Title: Bile acid-CoA:amino acid N-acyltransferase (Baat), Mus musculus

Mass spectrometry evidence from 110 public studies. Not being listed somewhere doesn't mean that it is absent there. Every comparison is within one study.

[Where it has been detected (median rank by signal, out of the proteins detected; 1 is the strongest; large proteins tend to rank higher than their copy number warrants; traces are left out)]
  hepatocytes — rank 370 of 3900 (5 studies, 240 to 1400)
  liver — rank 570 of 4500 (95 studies, middle half 440 to 760)
  primary hepatocytes — rank 640 of 4900 (2 studies, 400 to 880)
  liver sinusoidal endothelial cells — rank 4400 of 6500 (1 study)
  subcutaneous adipose tissue — rank 5600 of 8700 (1 study)

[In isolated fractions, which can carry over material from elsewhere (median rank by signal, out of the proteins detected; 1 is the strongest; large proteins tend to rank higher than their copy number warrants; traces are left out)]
  liver, mitochondria — rank 98 of 1600 (7 studies, 83 to 230)
  primary hepatocytes, insoluble fraction — rank 250 of 2200 (1 study)
  liver, nuclear extract — rank 570 of 6500 (1 study)
  liver, cytoplasm — rank 680 of 6600 (1 study)
  liver, membranes — rank 540 of 3500 (1 study)
  lung, nuclear extract — rank 1300 of 7400 (1 study)

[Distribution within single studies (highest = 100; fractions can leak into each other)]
  liver 100, kidney 11, brain 8
  liver 100, kidney 16, brain 15
  liver 100

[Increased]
  4 weeks vs 1 week of age, in kidney of C57BL/6J mice: quantified only in 4 weeks (n=10)
  NPLC0393 vs no NPLC0393, both with CCl4, in liver of male C57BL/6 mice: 1.3x (n=3)
  4 weeks vs 1 week of age, in liver of C57BL/6J mice: 8x (n=10)
  hepatocyte Tsc1 knockout vs wild type, in livers of adult female mice after 24 h fasting: 1.3x (n=4)
  hepatocyte-specific Atg7 knockout vs control, in cytoplasmic fraction of livers from 3-month-old C57BL/6 mice: 2.3x
  hepatocyte Atg7 knockout with p62 S351A vs control, in cytoplasmic fraction of livers from 3-month-old C57BL/6 mice: 2.1x
  HCC recurrence vs no recurrence, in distant normal liver tissue of mice with hepatocellular carcinoma: 2x (n=7)
  24 h 2D culture of primary hepatocytes vs whole liver, in primary hepatocytes isolated from liver of adult male C57BL/6NTac mice and 2D-cultured vs liver of adult male C57BL/6NTac mice: 2.6x (n=8)

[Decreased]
  DEN-induced tumor vs saline-treated liver, in mitochondria isolated from liver of adult C3H/HeJ mice: 4.7x (n=8)
  DEN-induced tumor vs nontumor tissue of DEN-treated mice, in mitochondria isolated from liver of adult C3H/HeJ mice: 2.1x (n=9)
  CCl4 vs olive oil control, in liver of male C57BL/6 mice: 1.5x (n=3)
  liver-specific Lonp1 knockout vs wild type, in liver of mice: 3.3x (n=3)

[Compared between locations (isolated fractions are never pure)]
  kidney vs liver, ZT4, in Mus musculus nuclear extract: 73x lower (n=3)
  kidney vs liver, ZT10, in Mus musculus nuclear extract: 32x lower (n=3)
  liver vs brain, in Mus musculus: 12x higher (n=2)
  liver vs brain, in Mus musculus: 6.4x higher (n=2)
  lung vs liver, in Mus musculus membranes: quantified only in Liver untreated (n=3)
  lung vs liver, ZT10, in Mus musculus nuclear extract: 4.6x lower (n=3)